## Protein content of naive B cells from mouse lymph nodes (rows 1–331 of 6626)

Naive B cells were purified from the lymph nodes of adult C57BL/6 mice and their proteins measured by data-independent label-free mass spectrometry. Resting naive B cells are small, quiescent lymphocytes with a large nucleus and little cytoplasm. They serve as the unstimulated reference for a study of how B cell receptor, CD40 and IL-4 signals remodel the B cell proteome.

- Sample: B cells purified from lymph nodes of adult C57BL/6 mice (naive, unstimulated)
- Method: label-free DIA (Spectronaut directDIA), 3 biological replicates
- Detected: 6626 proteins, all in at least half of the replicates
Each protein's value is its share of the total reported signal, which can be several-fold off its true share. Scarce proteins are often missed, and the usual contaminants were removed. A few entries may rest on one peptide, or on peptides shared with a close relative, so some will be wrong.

1. Actin, cytoplasmic 1 (Actb)  7.7%
2. Histone H4 (H4c1)  6.4%
3. Histone H2B type 1-F/J/L (H2bc7)  4.7%
4. Histone H1.3 (H1-3)  3.5%
5. Histone H2A type 1-F (Hist1h2af)  2.6%
6. Histone H3.1 (H3c1)  1.8%
7. Plastin-2 (Lcp1)  1.3%
8. Histone H1.2 (H1-2)  1.1%
9. Glyceraldehyde-3-phosphate dehydrogenase (Gapdh)  0.98%
10. Histone H1.4 (H1-4)  0.95%
11. Histone H1.5 (H1-5)  0.94%
12. Histone H1.1 (H1-1)  0.93%
13. Coronin-1A (Coro1a)  0.88%
14. Peptidyl-prolyl cis-trans isomerase A (Ppia)  0.82%
15. Myosin-9 (Myh9)  0.78%
16. Profilin-1 (Pfn1)  0.71%
17. Polyubiquitin-B (Ubb/Ubc)  0.59%
18. Cofilin-1 (Cfl1)  0.57%
19. Lamin-B1 (Lmnb1)  0.54%
20. Heat shock protein HSP 90-beta (Hsp90ab1)  0.49%
21. Transketolase (Tkt)  0.48%
22. Heterogeneous nuclear ribonucleoproteins A2/B1 (Hnrnpa2b1)  0.45%
23. Heterogeneous nuclear ribonucleoprotein U (Hnrnpu)  0.43%
24. Heat shock cognate 71 kDa protein (Hspa8)  0.43%
25. Moesin (Msn)  0.38%
26. Alpha-enolase (Eno1)  0.38%
27. High mobility group protein B1 (Hmgb1)  0.37%
28. Vimentin (Vim)  0.37%
29. ATP synthase F(1) complex catalytic subunit beta, mitochondrial (Atp5f1b)  0.37%
30. Tubulin beta-4B chain (Tubb4b)  0.36%
31. High mobility group protein B2 (Hmgb2)  0.36%
32. Malate dehydrogenase, cytoplasmic (Mdh1)  0.35%
33. Deoxynucleoside triphosphate triphosphohydrolase SAMHD1 (Samhd1)  0.34%
34. Tubulin alpha-1B chain (Tuba1b)  0.34%
35. Tyrosine-protein phosphatase non-receptor type 6 (Ptpn6)  0.33%
36. Rho GDP-dissociation inhibitor 2 (Arhgdib)  0.33%
37. Heterogeneous nuclear ribonucleoprotein A3 (Hnrnpa3)  0.33%
38. Core histone macro-H2A.1 (Macroh2a1)  0.32%
39. Elongation factor 2 (Eef2)  0.32%
40. ADP/ATP translocase 2 (Slc25a5)  0.32%
41. Nucleolin (Ncl)  0.32%
42. Elongation factor 1-alpha 1 (Eef1a1)  0.32%
43. ATP synthase F(1) complex subunit alpha, mitochondrial (Atp5f1a)  0.31%
44. Filamin-A (Flna)  0.31%
45. 14-3-3 protein zeta/delta (Ywhaz)  0.3%
46. Ras GTPase-activating-like protein IQGAP1 (Iqgap1)  0.29%
47. Radixin (Rdx)  0.28%
48. Clathrin heavy chain 1 (Cltc)  0.28%
49. Heterogeneous nuclear ribonucleoprotein K (Hnrnpk)  0.28%
50. Heterogeneous nuclear ribonucleoprotein M (Hnrnpm)  0.25%
51. Pyruvate kinase PKM (Pkm)  0.25%
52. Leukocyte elastase inhibitor A (Serpinb1a)  0.24%
53. Rho GDP-dissociation inhibitor 1 (Arhgdia)  0.24%
54. Malate dehydrogenase, mitochondrial (Mdh2)  0.23%
55. Adenylyl cyclase-associated protein 1 (Cap1)  0.23%
56. Poly [ADP-ribose] polymerase 1 (Parp1)  0.21%
57. Fructose-bisphosphate aldolase A (Aldoa)  0.2%
58. Annexin A6 (Anxa6)  0.2%
59. Calreticulin (Calr)  0.19%
60. 60 kDa heat shock protein, mitochondrial (Hspd1)  0.19%
61. Protein disulfide-isomerase A3 (Pdia3)  0.19%
62. Endoplasmic reticulum chaperone BiP (Hspa5)  0.19%
63. Adenosylhomocysteinase (Ahcy)  0.19%
64. GTP-binding nuclear protein Ran (Ran)  0.19%
65. Heterogeneous nuclear ribonucleoprotein L (Hnrnpl)  0.19%
66. Peroxiredoxin-1 (Prdx1)  0.19%
67. Talin-1 (Tln1)  0.18%
68. Ras-related C3 botulinum toxin substrate 1 (Rac1)  0.18%
69. Transaldolase (Taldo1)  0.18%
70. Actin-related protein 3 (Actr3)  0.17%
71. 14-3-3 protein beta/alpha (Ywhab)  0.16%
72. Heat shock protein HSP 90-alpha (Hsp90aa1)  0.16%
73. Protein PML (Pml)  0.16%
74. Ubiquitin-like modifier-activating enzyme 1 (Uba1)  0.16%
75. ATP-dependent RNA helicase A (Dhx9)  0.16%
76. Transitional endoplasmic reticulum ATPase (Vcp)  0.16%
77. Coactosin-like protein (Cotl1)  0.15%
78. Nucleophosmin (Npm1)  0.15%
79. L-lactate dehydrogenase A chain (Ldha)  0.15%
80. Prothymosin alpha (Ptma)  0.15%
81. Macrophage-capping protein (Capg)  0.15%
82. Pyrin and HIN domain-containing protein 1 (Pyhin1)  0.15%
83. Lamina-associated polypeptide 2, isoforms beta/delta/epsilon/gamma (Tmpo)  0.14%
84. Small ribosomal subunit protein uS3 (Rps3)  0.14%
85. Probable ATP-dependent RNA helicase DDX17 (Ddx17)  0.14%
86. Receptor-type tyrosine-protein phosphatase C (Ptprc)  0.14%
87. Lymphocyte-specific protein 1 (Lsp1)  0.14%
88. H-2 class II histocompatibility antigen, A beta chain (H2-Ab1)  0.14%
89. Splicing factor, proline- and glutamine-rich (Sfpq)  0.14%
90. GTPase IMAP family member 4 (Gimap4)  0.14%
91. Small ribosomal subunit protein RACK1 (Rack1)  0.14%
92. Heterogeneous nuclear ribonucleoprotein D0 (Hnrnpd)  0.14%
93. Beta-actin-like protein 2 (Actbl2)  0.14%
94. Rab GDP dissociation inhibitor beta (Gdi2)  0.13%
95. Heterogeneous nuclear ribonucleoprotein F (Hnrnpf)  0.13%
96. Ras-related C3 botulinum toxin substrate 2 (Rac2)  0.13%
97. Aldehyde dehydrogenase, mitochondrial (Aldh2)  0.13%
98. Actin-related protein 2/3 complex subunit 1B (Arpc1b)  0.13%
99. Acidic leucine-rich nuclear phosphoprotein 32 family member A (Anp32a)  0.13%
100. WD repeat-containing protein 1 (Wdr1)  0.13%
101. Protein RCC2 (Rcc2)  0.12%
102. ATP-dependent RNA helicase DDX39A (Ddx39a)  0.12%
103. Valine--tRNA ligase (Vars1)  0.12%
104. H-2 class II histocompatibility antigen gamma chain (Cd74)  0.12%
105. Actin-related protein 2/3 complex subunit 2 (Arpc2)  0.12%
106. Phosphoglycerate kinase 1 (Pgk1)  0.12%
107. Heterogeneous nuclear ribonucleoprotein H (Hnrnph1)  0.12%
108. Chloride intracellular channel protein 1 (Clic1)  0.12%
109. Heterogeneous nuclear ribonucleoprotein A1 (Hnrnpa1)  0.12%
110. Aldo-keto reductase family 1 member B1 (Akr1b1)  0.12%
111. Triosephosphate isomerase (Tpi1)  0.12%
112. Tropomyosin alpha-3 chain (Tpm3)  0.12%
113. Transforming protein RhoA (Rhoa)  0.12%
114. Nucleoside diphosphate kinase B (Nme2)  0.11%
115. Polypyrimidine tract-binding protein 1 (Ptbp1)  0.11%
116. F-actin-capping protein subunit beta (Capzb)  0.11%
117. Spectrin alpha chain, non-erythrocytic 1 (Sptan1)  0.11%
118. rRNA 2'-O-methyltransferase fibrillarin (Fbl)  0.11%
119. U5 small nuclear ribonucleoprotein 200 kDa helicase (Snrnp200)  0.11%
120. Actin-related protein 2 (Actr2)  0.11%
121. Pre-mRNA-processing-splicing factor 8 (Prpf8)  0.1%
122. Heat shock protein 75 kDa, mitochondrial (Trap1)  0.1%
123. Delta(14)-sterol reductase LBR (Lbr)  0.1%
124. Endoplasmin (Hsp90b1)  0.1%
125. Heterochromatin protein 1-binding protein 3 (Hp1bp3)  0.1%
126. Citrate synthase, mitochondrial (Cs)  0.1%
127. Histone H2A.Z (H2az1/H2az2)  0.1%
128. Small ribosomal subunit protein eS4 (Rps4x)  0.099%
129. Spectrin beta chain, non-erythrocytic 1 (Sptbn1)  0.099%
130. Eukaryotic initiation factor 4A-II (Eif4a2)  0.098%
131. Lamin-B2 (Lmnb2)  0.098%
132. Heterogeneous nuclear ribonucleoproteins C1/C2 (Hnrnpc)  0.097%
133. Aconitate hydratase, mitochondrial (Aco2)  0.096%
134. Ezrin (Ezr)  0.096%
135. Actin-related protein 2/3 complex subunit 4 (Arpc4)  0.095%
136. Small ribosomal subunit protein eS1 (Rps3a)  0.095%
137. High mobility group protein B3 (Hmgb3)  0.095%
138. Nucleolar protein 56 (Nop56)  0.094%
139. Non-POU domain-containing octamer-binding protein (Nono)  0.094%
140. Sorting nexin-2 (Snx2)  0.094%
141. Large ribosomal subunit protein uL10 (Rplp0)  0.092%
142. Activated RNA polymerase II transcriptional coactivator p15 (Sub1)  0.091%
143. Probable ATP-dependent RNA helicase DDX5 (Ddx5)  0.09%
144. Aspartate aminotransferase, mitochondrial (Got2)  0.089%
145. Cytoplasmic dynein 1 heavy chain 1 (Dync1h1)  0.089%
146. Chromobox protein homolog 3 (Cbx3)  0.089%
147. Proteasome activator complex subunit 1 (Psme1)  0.088%
148. Heat shock 70 kDa protein 4 (Hspa4)  0.088%
149. Poly(rC)-binding protein 1 (Pcbp1)  0.088%
150. Serine/arginine-rich splicing factor 1 (Srsf1)  0.087%
151. T-complex protein 1 subunit theta (Cct8)  0.087%
152. T-complex protein 1 subunit beta (Cct2)  0.086%
153. Poly(rC)-binding protein 2 (Pcbp2)  0.085%
154. Small ribosomal subunit protein uS2 (Rpsa)  0.083%
155. Immunoglobulin heavy constant mu (Ighm)  0.082%
156. Large ribosomal subunit protein eL6 (Rpl6)  0.082%
157. Large ribosomal subunit protein eL8 (Rpl7a)  0.082%
158. Transgelin-2 (Tagln2)  0.082%
159. Eukaryotic translation initiation factor 5A-1 (Eif5a)  0.081%
160. Parkinson disease protein 7 homolog (Park7)  0.081%
161. T-complex protein 1 subunit gamma (Cct3)  0.081%
162. F-actin-capping protein subunit alpha-1 (Capza1)  0.081%
163. 10 kDa heat shock protein, mitochondrial (Hspe1)  0.079%
164. 1-phosphatidylinositol 4,5-bisphosphate phosphodiesterase gamma-2 (Plcg2)  0.079%
165. Dedicator of cytokinesis protein 2 (Dock2)  0.078%
166. Actin-related protein 2/3 complex subunit 3 (Arpc3)  0.077%
167. T-complex protein 1 subunit delta (Cct4)  0.077%
168. Extended synaptotagmin-1 (Esyt1)  0.077%
169. Acidic leucine-rich nuclear phosphoprotein 32 family member B (Anp32b)  0.077%
170. Serine/threonine-protein phosphatase 2A 65 kDa regulatory subunit A alpha isoform (Ppp2r1a)  0.077%
171. Glutamate dehydrogenase 1, mitochondrial (Glud1)  0.075%
172. Bifunctional purine biosynthesis protein ATIC (Atic)  0.075%
173. Large ribosomal subunit protein uL3 (Rpl3)  0.073%
174. CYFIP-related Rac1 interactor B (Cyrib)  0.073%
175. Trifunctional enzyme subunit alpha, mitochondrial (Hadha)  0.073%
176. Heterogeneous nuclear ribonucleoprotein U-like protein 2 (Hnrnpul2)  0.073%
177. Hematopoietic lineage cell-specific protein (Hcls1)  0.072%
178. T-complex protein 1 subunit alpha (Tcp1)  0.072%
179. Splicing factor 3B subunit 3 (Sf3b3)  0.071%
180. Importin subunit beta-1 (Kpnb1)  0.071%
181. Actin, cytoplasmic 2 (Actg1)  0.07%
182. Small ribosomal subunit protein eS8 (Rps8)  0.07%
183. 116 kDa U5 small nuclear ribonucleoprotein component (Eftud2)  0.07%
184. Nucleolar protein 58 (Nop58)  0.069%
185. Nuclear mitotic apparatus protein 1 (Numa1)  0.069%
186. TAR DNA-binding protein 43 (Tardbp)  0.069%
187. Solute carrier family 25 member 3 (Slc25a3)  0.069%
188. ADP-ribosylation factor 1 (Arf1)  0.069%
189. Switch-associated protein 70 (Swap70)  0.069%
190. Prohibitin-2 (Phb2)  0.068%
191. Sarcoplasmic/endoplasmic reticulum calcium ATPase 3 (Atp2a3)  0.068%
192. Small ribosomal subunit protein uS15 (Rps13)  0.068%
193. DNA repair nuclease/redox regulator APEX1 (Apex1)  0.068%
194. Eukaryotic initiation factor 4A-III (Eif4a3)  0.068%
195. Pre-mRNA-processing factor 19 (Prpf19)  0.067%
196. Tyrosine-protein kinase CSK (Csk)  0.067%
197. NHP2-like protein 1 (Snu13)  0.067%
198. Myb-binding protein 1A (Mybbp1a)  0.066%
199. Cell division control protein 42 homolog (Cdc42)  0.066%
200. Small ribosomal subunit protein uS17 (Rps11)  0.065%
201. Far upstream element-binding protein 2 (Khsrp)  0.065%
202. Transcription intermediary factor 1-beta (Trim28)  0.064%
203. Small ribosomal subunit protein uS13 (Rps18)  0.064%
204. Pro-interleukin-16 (Il16)  0.064%
205. Nucleolar RNA helicase 2 (Ddx21)  0.064%
206. H-2 class II histocompatibility antigen, A-B alpha chain (H2-Aa)  0.064%
207. Guanine nucleotide-binding protein G(i) subunit alpha-2 (Gnai2)  0.063%
208. Protein SET (Set)  0.063%
209. SAP domain-containing ribonucleoprotein (Sarnp)  0.063%
210. Elongation factor Tu, mitochondrial (Tufm)  0.063%
211. Phosphatidylinositol 3,4,5-trisphosphate 5-phosphatase 1 (Inpp5d)  0.063%
212. Treacle protein (Tcof1)  0.063%
213. Drebrin-like protein (Dbnl)  0.062%
214. Stress-70 protein, mitochondrial (Hspa9)  0.062%
215. Splicing factor 3B subunit 1 (Sf3b1)  0.062%
216. Leukotriene A-4 hydrolase (Lta4h)  0.061%
217. Gelsolin (Gsn)  0.061%
218. Elongation factor 1-gamma (Eef1g)  0.061%
219. Protein DEK (Dek)  0.061%
220. Sorting nexin-5 (Snx5)  0.06%
221. Small ribosomal subunit protein uS9 (Rps16)  0.06%
222. Glucose-6-phosphate isomerase (Gpi)  0.06%
223. Medium-chain acyl-CoA ligase ACSF2, mitochondrial (Acsf2)  0.059%
224. Cytoplasmic FMR1-interacting protein 1 (Cyfip1)  0.059%
225. RNA-binding motif protein, X chromosome (Rbmx)  0.059%
226. Non-selective voltage-gated ion channel VDAC2 (Vdac2)  0.059%
227. Tyrosine-protein kinase SYK (Syk)  0.059%
228. Fermitin family homolog 3 (Fermt3)  0.058%
229. Large ribosomal subunit protein uL11 (Rpl12)  0.058%
230. SH3 domain-binding glutamic acid-rich-like protein 3 (Sh3bgrl3)  0.058%
231. Stress-induced-phosphoprotein 1 (Stip1)  0.058%
232. H-2 class I histocompatibility antigen, D-B alpha chain (H2-D1)  0.058%
233. Serine/arginine-rich splicing factor 3 (Srsf3)  0.057%
234. Small nuclear ribonucleoprotein Sm D2 (Snrpd2)  0.057%
235. Large ribosomal subunit protein eL30 (Rpl30)  0.057%
236. Small ribosomal subunit protein eS12 (Rps12)  0.057%
237. Superoxide dismutase [Cu-Zn] (Sod1)  0.057%
238. Formin-like protein 1 (Fmnl1)  0.056%
239. Small ribosomal subunit protein eS7 (Rps7)  0.056%
240. ATP-dependent RNA helicase DHX15 (Dhx15)  0.056%
241. Lupus La protein homolog (Ssb)  0.056%
242. DNA topoisomerase 2-beta (Top2b)  0.056%
243. Large ribosomal subunit protein uL14 (Rpl23)  0.056%
244. Ras-related protein Rab-7a (Rab7a)  0.056%
245. Large ribosomal subunit protein uL18 (Rpl5)  0.056%
246. Matrin-3 (Matr3)  0.056%
247. Elongation factor 1-delta (Eef1d)  0.056%
248. Fumarate hydratase, mitochondrial (Fh)  0.055%
249. Protein disulfide-isomerase A4 (Pdia4)  0.055%
250. Small ribosomal subunit protein uS5 (Rps2)  0.055%
251. Dolichyl-diphosphooligosaccharide--protein glycosyltransferase subunit 1 (Rpn1)  0.055%
252. Phosphoglycerate mutase 1 (Pgam1)  0.054%
253. Myosin regulatory light chain 12B (Myl12b)  0.054%
254. Alpha-actinin-4 (Actn4)  0.054%
255. ELAV-like protein 1 (Elavl1)  0.053%
256. WD repeat- and FYVE domain-containing protein 4 (Wdfy4)  0.053%
257. Host cell factor 1 (Hcfc1)  0.053%
258. Proteasome activator complex subunit 2 (Psme2)  0.053%
259. T-complex protein 1 subunit zeta (Cct6a)  0.052%
260. Large ribosomal subunit protein uL2 (Rpl8)  0.052%
261. Large ribosomal subunit protein eL13 (Rpl13)  0.052%
262. Histone H2A type 2-B (H2ac21)  0.052%
263. Cytochrome b-c1 complex subunit 2, mitochondrial (Uqcrc2)  0.052%
264. T-complex protein 1 subunit epsilon (Cct5)  0.052%
265. Large ribosomal subunit protein eL14 (Rpl14)  0.052%
266. Far upstream element-binding protein 1 (Fubp1)  0.052%
267. Tapasin (Tapbp)  0.051%
268. Polyadenylate-binding protein 1 (Pabpc1)  0.051%
269. Glutathione peroxidase 1 (Gpx1)  0.051%
270. H-2 class I histocompatibility antigen, K-B alpha chain (H2-K1)  0.051%
271. ATP-dependent RNA helicase DDX3X (Ddx3x)  0.051%
272. SWI/SNF-related matrix-associated actin-dependent regulator of chromatin subfamily A member 5 (Smarca5)  0.05%
273. T-complex protein 1 subunit eta (Cct7)  0.05%
274. Structural maintenance of chromosomes protein 1A (Smc1a)  0.05%
275. Signal transducer and activator of transcription 1 (Stat1)  0.05%
276. Small nuclear ribonucleoprotein Sm D3 (Snrpd3)  0.05%
277. Small ribosomal subunit protein uS4 (Rps9)  0.05%
278. ATP-citrate synthase (Acly)  0.05%
279. Large ribosomal subunit protein P2 (Rplp2)  0.05%
280. 6-phosphogluconate dehydrogenase, decarboxylating (Pgd)  0.05%
281. Ras-related protein Rap-1A (Rap1a)  0.049%
282. THO complex subunit 4 (Alyref)  0.049%
283. Small ribosomal subunit protein eS25 (Rps25)  0.049%
284. SUMO-conjugating enzyme UBC9 (Ube2i)  0.049%
285. Histone H2A type 2-C (H2ac20)  0.049%
286. Heterogeneous nuclear ribonucleoprotein A/B (Hnrnpab)  0.049%
287. Phosphatidylethanolamine-binding protein 1 (Pebp1)  0.049%
288. Large ribosomal subunit protein uL16 (Rpl10)  0.049%
289. Polypyrimidine tract-binding protein 3 (Ptbp3)  0.048%
290. Ubiquitin-conjugating enzyme E2 N (Ube2n)  0.048%
291. m7GpppX diphosphatase (Dcps)  0.048%
292. Small ribosomal subunit protein uS7 (Rps5)  0.048%
293. 14-3-3 protein epsilon (Ywhae)  0.048%
294. Protein disulfide-isomerase (P4hb)  0.048%
295. Non-histone chromosomal protein HMG-17 (Hmgn2)  0.048%
296. Eukaryotic initiation factor 4A-I (Eif4a1)  0.048%
297. Apoptosis inhibitor 5 (Api5)  0.048%
298. Aspartate--tRNA ligase, cytoplasmic (Dars1)  0.048%
299. Proteasome subunit alpha type-1 (Psma1)  0.047%
300. RNA-binding protein 14 (Rbm14)  0.047%
301. Dihydropyrimidinase-related protein 2 (Dpysl2)  0.047%
302. Proteasome subunit alpha type-7 (Psma7)  0.047%
303. Spliceosome RNA helicase Ddx39b (Ddx39b)  0.047%
304. Prohibitin 1 (Phb1)  0.047%
305. Heterogeneous nuclear ribonucleoprotein A0 (Hnrnpa0)  0.046%
306. Large ribosomal subunit protein eL27 (Rpl27)  0.046%
307. Alpha-2-HS-glycoprotein (Ahsg)  0.046%, found in 2 of 3
308. Cullin-associated NEDD8-dissociated protein 1 (Cand1)  0.046%
309. Proteasome subunit alpha type-6 (Psma6)  0.046%
310. Peptidyl-prolyl cis-trans isomerase B (Ppib)  0.045%
311. Sorcin (Sri)  0.045%
312. Beta-enolase (Eno3)  0.045%
313. Glutathione S-transferase P 1 (Gstp1)  0.045%
314. Exportin-1 (Xpo1)  0.045%
315. Rho guanine nucleotide exchange factor 1 (Arhgef1)  0.044%
316. Unconventional myosin-Ig (Myo1g)  0.044%
317. Small ribosomal subunit protein eS6 (Rps6)  0.044%
318. 14-3-3 protein theta (Ywhaq)  0.044%
319. Structural maintenance of chromosomes flexible hinge domain-containing protein 1 (Smchd1)  0.044%
320. Serine/arginine-rich splicing factor 2 (Srsf2)  0.043%
321. Thymosin beta-4 (Tmsb4x)  0.043%
322. Q3U8RRM domain-containing protein (Hnrnpr)  0.043%
323. B-lymphocyte antigen CD20 (Ms4a1)  0.043%
324. Peroxiredoxin-5, mitochondrial (Prdx5)  0.043%
325. UDP-glucose:glycoprotein glucosyltransferase 1 (Uggt1)  0.043%
326. Tubulin beta-2A chain (Tubb2a)  0.043%
327. Splicing factor 3B subunit 2 (Sf3b2)  0.043%
328. Phosphoribosylformylglycinamidine synthase (Pfas)  0.042%
329. Glycerol-3-phosphate dehydrogenase 1-like protein (Gpd1l)  0.042%
330. ATP synthase peripheral stalk subunit OSCP, mitochondrial (Atp5po)  0.042%
331. Mitogen-activated protein kinase 1 (Mapk1)  0.042%

Values are each protein's share of the total protein signal, not absolute amounts. Histones and cytoplasmic actin lead the list, which fits a small cell with a large nucleus. Leukocyte cytoskeletal proteins such as plastin-2 and coronin-1A rank high among the non-histone proteins, and the phosphatase SHP-1 (Ptpn6) is also abundant.